Title: Branched-chain-amino-acid aminotransferase (CG1673), Drosophila melanogaster [Q9VYD5]

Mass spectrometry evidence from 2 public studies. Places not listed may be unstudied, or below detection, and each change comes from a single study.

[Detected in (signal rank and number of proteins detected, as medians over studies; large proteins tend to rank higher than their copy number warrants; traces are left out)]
S2R+ cells — no. 1800 of 4200 (1 study)

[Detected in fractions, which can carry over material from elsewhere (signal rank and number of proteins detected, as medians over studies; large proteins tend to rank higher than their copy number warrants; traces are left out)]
S2 cells, lipid droplets — no. 470 of 4100 (1 study)

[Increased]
Drosophila S2R+ cells | Fl(2)d knockdown vs lacZ control knockdown | 1.7x (n=4)
Drosophila S2R+ cells | Virilizer knockdown vs lacZ control knockdown | 1.8x (n=4)